## Proteins in conditioned medium of the human NSCLC cell line H1650 (1 to 181 of 726)

Medium conditioned by the non-small cell lung cancer line H1650 was collected to profile the proteins the cells release. H1650 had intermediate sensitivity to cisplatin (IC50 about 5.9 µM), a DNA-crosslinking chemotherapy drug.

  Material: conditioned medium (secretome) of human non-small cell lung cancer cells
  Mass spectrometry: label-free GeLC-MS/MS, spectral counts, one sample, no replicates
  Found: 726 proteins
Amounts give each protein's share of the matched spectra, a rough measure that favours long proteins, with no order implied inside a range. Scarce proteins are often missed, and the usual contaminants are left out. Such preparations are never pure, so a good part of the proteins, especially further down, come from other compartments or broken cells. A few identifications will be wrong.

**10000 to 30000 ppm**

| gene | protein name | known location |
| --- | --- | --- |
| ACTG1 | Actin, cytoplasmic 2 | cytoplasm and cytoskeleton |
| ACTN1 | Alpha-actinin-1 | cytoplasm and cytoskeleton |
| ENO1 | Alpha-enolase | cytoplasm and cell membrane |
| FLNA | Filamin-A | cytoplasm and cell cortex |
| FLNB | Filamin-B | cytoplasm and cell cortex |
| PLEC | Plectin | cytoplasm and cytoskeleton |
| SPTAN1 | Spectrin alpha chain, non-erythrocytic 1 | cytoplasm and cytoskeleton |
| THBS1 | Thrombospondin-1 | secreted and cell surface |

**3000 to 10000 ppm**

| gene | description | known location |
| --- | --- | --- |
| ACTN4 | Alpha-actinin-4 | nucleus and cytoplasm |
| AHNAK | Neuroblast differentiation-associated protein AHNAK | nucleus |
| ALDOA | Fructose-bisphosphate aldolase A | cytoplasm and myofibril |
| ANPEP | Aminopeptidase N | cell membrane |
| APP | Amyloid-beta precursor protein | cell membrane and membrane |
| C3 | Complement C3 | secreted and cell surface |
| CALR | Calreticulin | endoplasmic reticulum and cytoplasm |
| CLSTN1 | Calsyntenin-1 | postsynaptic cell membrane and endoplasmic reticulum |
| CLTC | Clathrin heavy chain 1 | cytoplasmic vesicle membrane and membrane |
| EEF2 | Elongation factor 2 | cytoplasm and nucleus |
| EFEMP1 | EGF-containing fibulin-like extracellular matrix protein 1 | secreted and extracellular space |
| FBN1 | Fibrillin-1 | secreted and extracellular space |
| FN1 | Fibronectin | secreted and extracellular space |
| GAPDH | Glyceraldehyde-3-phosphate dehydrogenase | cytoplasm and cytosol |
| GDI2 | Rab GDP dissociation inhibitor beta | cytoplasm and membrane |
| HNRNPA1 | Heterogeneous nuclear ribonucleoprotein A1 | nucleus and cytoplasm |
| HNRNPA2B1 | Heterogeneous nuclear ribonucleoproteins A2/B1 | nucleus and nucleoplasm |
| HSP90AA1 | Heat shock protein HSP 90-alpha | nucleus and cytoplasm |
| HSP90AB1 | Heat shock protein HSP 90-beta | cytoplasm and melanosome |
| HSP90B1 | Endoplasmin | endoplasmic reticulum and sarcoplasmic reticulum lumen |
| HSPA1B | Heat shock 70 kDa protein 1B | cytoplasm and cytoskeleton |
| HSPA4 | Heat shock 70 kDa protein 4 | cytoplasm |
| HSPA5 | Endoplasmic reticulum chaperone BiP | endoplasmic reticulum and melanosome |
| HSPA8 | Heat shock cognate 71 kDa protein | cytoplasm and melanosome |
| HSPG2 | Basement membrane-specific heparan sulfate proteoglycan core protein | secreted and extracellular space |
| LAMA5 | Laminin subunit alpha-5 | secreted and extracellular space |
| LAMB1 | Laminin subunit beta-1 | secreted and extracellular space |
| LAMC1 | Laminin subunit gamma-1 | secreted and extracellular space |
| LDHA | L-lactate dehydrogenase A chain | cytoplasm |
| LDHB | L-lactate dehydrogenase B chain | cytoplasm and mitochondrion |
| LGALS3BP | Galectin-3-binding protein | secreted and extracellular space |
| LMNA | Prelamin-A/C | nucleus and nucleoplasm |
| MSN | Moesin | cell membrane and cytoplasm |
| MYH9 | Myosin-9 | cytoplasm and cytoskeleton |
| NME2 | Nucleoside diphosphate kinase B | cytoplasm and cell projection |
| P4HB | Protein disulfide-isomerase | endoplasmic reticulum and melanosome |
| PDIA3 | Protein disulfide-isomerase A3 | endoplasmic reticulum and melanosome |
| PDIA4 | Protein disulfide-isomerase A4 | endoplasmic reticulum and melanosome |
| PFN1 | Profilin-1 | cytoplasm and cytoskeleton |
| PGAM1 | Phosphoglycerate mutase 1 |  |
| PKM | Pyruvate kinase PKM | cytoplasm and nucleus |
| PPIA | Peptidyl-prolyl cis-trans isomerase A | cytoplasm and secreted |
| PPIB | Peptidyl-prolyl cis-trans isomerase B | virion and endoplasmic reticulum |
| QSOX1 | Sulfhydryl oxidase 1 | Golgi and secreted |
| RPS27A | Ubiquitin-ribosomal protein eS31 fusion protein | cytoplasm and nucleus |
| SERPINH1 | Serpin H1 | endoplasmic reticulum |
| SPTBN1 | Spectrin beta chain, non-erythrocytic 1 | cytoplasm and cytoskeleton |
| TGFBI | Transforming growth factor-beta-induced protein ig-h3 | secreted and extracellular space |
| TKT | Transketolase |  |
| TPI1 | Triosephosphate isomerase | cytoplasm |
| TPM1 | Tropomyosin alpha-1 chain | cytoplasm and cytoskeleton |
| TPM2 | Tropomyosin beta chain | cytoplasm and cytoskeleton |
| TPM3 | Tropomyosin alpha-3 chain | cytoplasm and cytoskeleton |
| TUBA1B | Tubulin alpha-1B chain | cytoplasm and cytoskeleton |
| TUBB4B | Tubulin beta-4B chain | cytoplasm and cytoskeleton |
| TXNRD1 | Thioredoxin reductase 1, cytoplasmic | cytoplasm and nucleus |
| VCL | Vinculin | cell membrane and cell junction |
| VCP | Transitional endoplasmic reticulum ATPase | cytoplasm and cytosol |
| VIM | Vimentin | cytoplasm and cytoskeleton |
| YWHAE | 14-3-3 protein epsilon | nucleus and cytoplasm |
| YWHAZ | 14-3-3 protein zeta/delta | cytoplasm and melanosome |

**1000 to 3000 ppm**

| symbol | protein | known location |
| --- | --- | --- |
| A2ML1 | Alpha-2-macroglobulin-like protein 1 | secreted |
| ACLY | ATP-citrate synthase | cytoplasm and cytosol |
| ACTR3 | Actin-related protein 3 | cytoplasm and cytoskeleton |
| AGRN | Agrin | secreted and extracellular space |
| AHCY | Adenosylhomocysteinase | cytoplasm and melanosome |
| AKR1B1 | Aldo-keto reductase family 1 member B1 | cytoplasm |
| ANXA2 | Annexin A2 | secreted and extracellular space |
| APLP2 | Amyloid beta precursor like protein 2 | cell membrane and nucleus |
| ARPC2 | Actin-related protein 2/3 complex subunit 2 | cytoplasm and cytoskeleton |
| CALM1 |  |  |
| CALU | Calumenin | endoplasmic reticulum and Golgi |
| CAP1 | Adenylyl cyclase-associated protein 1 | cell membrane |
| CCN2 | CCN family member 2 | secreted and extracellular space |
| CCT2 | T-complex protein 1 subunit beta | cytoplasm |
| CCT3 | T-complex protein 1 subunit gamma | cytoplasm |
| CCT5 | T-complex protein 1 subunit epsilon | cytoplasm and cytoskeleton |
| CCT6A | T-complex protein 1 subunit zeta | cytoplasm |
| CCT7 | T-complex protein 1 subunit eta | cytoplasm |
| CCT8 | T-complex protein 1 subunit theta | cytoplasm and cytoskeleton |
| CD44 | CD44 antigen | cell membrane and cell projection |
| CFL1 | Cofilin-1 | nucleus and cytoplasm |
| CORO1C | Coronin-1C | cell membrane and cell projection |
| CST3 | Cystatin-C | secreted |
| CTSC | Dipeptidyl peptidase 1 | lysosome |
| DDB1 | DNA damage-binding protein 1 | cytoplasm and nucleus |
| DDX39B | Spliceosome RNA helicase DDX39B | nucleus and cytoplasm |
| EEF1A1 | Elongation factor 1-alpha 1 | cytoplasm and nucleus |
| EEF1G | Elongation factor 1-gamma |  |
| EIF4A1 | Eukaryotic initiation factor 4A-I | cytoplasm and perinuclear region |
| EZR | Ezrin | apical cell membrane and cell projection |
| FABP5 | Fatty acid-binding protein 5 | cytoplasm and nucleus |
| FBLN1 | Fibulin-1 | secreted and extracellular space |
| FKBP4 | Peptidyl-prolyl cis-trans isomerase FKBP4 | cytoplasm and cytosol |
| FSCN1 | Fascin | cytoplasm and cytosol |
| FSTL1 | Follistatin-related protein 1 | secreted |
| FTH1 | Ferritin heavy chain | cytoplasm and lysosome |
| GANAB | Neutral alpha-glucosidase AB | endoplasmic reticulum and Golgi |
| GOT2 | Aspartate aminotransferase, mitochondrial | mitochondrion and cell membrane |
| GPC1 | Glypican-1 | cell membrane and endosome |
| GPI | Glucose-6-phosphate isomerase | cytoplasm and secreted |
| GSN | Gelsolin | cytoplasm and cytoskeleton |
| GSS | Glutathione synthetase |  |
| HK1 | Hexokinase-1 | mitochondrion and cytoplasm |
| HNRNPK | Heterogeneous nuclear ribonucleoprotein K | cytoplasm and nucleus |
| HSPB1 | Heat shock protein beta-1 | cytoplasm and nucleus |
| HSPD1 | 60 kDa heat shock protein, mitochondrial | mitochondrion |
| HSPH1 | Heat shock protein 105 kDa | cytoplasm |
| IGFBP2 | Insulin-like growth factor-binding protein 2 | secreted |
| ILF3 | Interleukin enhancer-binding factor 3 | nucleus and nucleolus |
| IVL | Involucrin | cytoplasm |
| KARS1 | Lysine--tRNA ligase | cytoplasm and cytosol |
| KPNB1 | Importin subunit beta-1 | cytoplasm and nucleus |
| KRT8 | Keratin, type II cytoskeletal 8 | cytoplasm and nucleus |
| LAMA3 | Laminin subunit alpha-3 | secreted and extracellular space |
| LAMC2 | Laminin subunit gamma-2 | secreted and extracellular space |
| LASP1 | LIM and SH3 domain protein 1 | cytoplasm and cell cortex |
| LTA4H | Leukotriene A-4 hydrolase | cytoplasm |
| MAP1B | Microtubule-associated protein 1B | cytoplasm and cytoskeleton |
| MAP4 | Microtubule-associated protein 4 | cytoplasm and cytoskeleton |
| MDH1 | Malate dehydrogenase, cytoplasmic | cytoplasm and cytosol |
| MDH2 | Malate dehydrogenase, mitochondrial | mitochondrion |
| NCL | Nucleolin | nucleus and nucleolus |
| NID1 | Nidogen-1 | secreted and extracellular space |
| NPEPPS | Puromycin-sensitive aminopeptidase | cytoplasm and cytosol |
| NPM1 | Nucleophosmin | nucleus and nucleolus |
| NUCB1 | Nucleobindin-1 | Golgi and cytoplasm |
| NUDC | Nuclear migration protein nudC | cytoplasm and cytoskeleton |
| PA2G4 | Proliferation-associated protein 2G4 | cytoplasm and nucleus |
| PABPC1 | Polyadenylate-binding protein 1 | cytoplasm and stress granule |
| PARK7 | Parkinson disease protein 7 | cell membrane and cytoplasm |
| PGK1 | Phosphoglycerate kinase 1 | cytoplasm and cytosol |
| PGM1 | Phosphoglucomutase-1 | cytoplasm |
| PLOD1 | Procollagen-lysine,2-oxoglutarate 5-dioxygenase 1 | rough endoplasmic reticulum membrane |
| PLOD2 | Procollagen-lysine,2-oxoglutarate 5-dioxygenase 2 | rough endoplasmic reticulum membrane |
| PLOD3 | Multifunctional procollagen lysine hydroxylase and glycosyltransferase LH3 | rough endoplasmic reticulum and endoplasmic reticulum |
| PLS3 | Plastin-3 | cytoplasm |
| POFUT1 | GDP-fucose protein O-fucosyltransferase 1 | endoplasmic reticulum |
| PRDX1 | Peroxiredoxin-1 | cytoplasm and melanosome |
| PRDX6 | Peroxiredoxin-6 | cytoplasm and lysosome |
| PRKCSH | Glucosidase 2 subunit beta | endoplasmic reticulum |
| PRMT1 | Protein arginine N-methyltransferase 1 | nucleus and nucleoplasm |
| PSAP | Prosaposin | lysosome and secreted |
| PSAT1 | Phosphoserine aminotransferase |  |
| PSMA1 | Proteasome subunit alpha type-1 | cytoplasm and nucleus |
| PSMA3 | Proteasome subunit alpha type-3 | cytoplasm and nucleus |
| PSMA6 | Proteasome subunit alpha type-6 | cytoplasm and nucleus |
| PSMA7 | Proteasome subunit alpha type-7 | cytoplasm and nucleus |
| PSMB2 | Proteasome subunit beta type-2 | cytoplasm and nucleus |
| PSMD11 | 26S proteasome non-ATPase regulatory subunit 11 | nucleus and cytoplasm |
| PYGB | Glycogen phosphorylase, brain form |  |
| PYGL | Glycogen phosphorylase, liver form | cytoplasm and cytosol |
| RBMX | RNA-binding motif protein, X chromosome | nucleus |
| RCN1 | Reticulocalbin-1 | endoplasmic reticulum |
| RDX | Radixin | cell membrane and cytoplasm |
| RNPEP | Aminopeptidase B | secreted |
| RPL10A | Large ribosomal subunit protein uL1 | cytoplasm |
| S100A11 | Protein S100-A11 | cytoplasm and nucleus |
| SDC4 | Syndecan-4 | membrane and secreted |
| SERPINB7 | Serpin B7 | cytoplasm |
| SERPINE2 | Glia-derived nexin | secreted and extracellular space |
| SF3B3 | Splicing factor 3B subunit 3 | nucleus |
| SFN | 14-3-3 protein sigma | cytoplasm and nucleus |
| SPARC | SPARC | secreted and extracellular space |
| STIP1 | Stress-induced-phosphoprotein 1 | cytoplasm and nucleus |
| TAGLN2 | Transgelin-2 |  |
| TARS1 | Threonine--tRNA ligase 1, cytoplasmic | cytoplasm |
| TCP1 | T-complex protein 1 subunit alpha | cytoplasm and cytosol |
| TGM2 | Protein-glutamine gamma-glutamyltransferase 2 | cytoplasm and cytosol |
| TXNDC5 | Thioredoxin domain-containing protein 5 | endoplasmic reticulum |
| WDR1 | WD repeat-containing protein 1 | cytoplasm and cytoskeleton |
| YWHAB | 14-3-3 protein beta/alpha | cytoplasm and melanosome |
| YWHAG | 14-3-3 protein gamma | cytoplasm and cytosol |

Cytoskeletal proteins (filamins, plectin, spectrins, actinins) dominate the top, with secreted matrix proteins thrombospondin-1, fibronectin, fibrillin-1 and TGFBI close behind.